Bos taurus Proteasome subunit alpha type (PSMA8)

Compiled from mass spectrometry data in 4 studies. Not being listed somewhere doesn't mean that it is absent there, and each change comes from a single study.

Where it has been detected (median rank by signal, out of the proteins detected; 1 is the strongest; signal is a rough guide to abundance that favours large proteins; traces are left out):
- sperm — rank 280 of 1700 (3 studies, 280 to 540)

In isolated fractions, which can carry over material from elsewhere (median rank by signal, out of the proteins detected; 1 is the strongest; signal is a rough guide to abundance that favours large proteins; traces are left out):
- seminal plasma, extracellular vesicles — rank 360 of 1800 (1 study)

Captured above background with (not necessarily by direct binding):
- immunoprecipitates from bovine testis; anti-PA200 pull-down vs OX8 control antibody pull-down: 17-fold (n=4)
- immunoprecipitates from bovine testis; MCP21 (anti-alpha2) pull-down vs OX8 control antibody pull-down: 150-fold (n=4)
- immunoprecipitates from bovine testis; anti-alpha4s pull-down vs OX8 control antibody pull-down: 250-fold (n=4)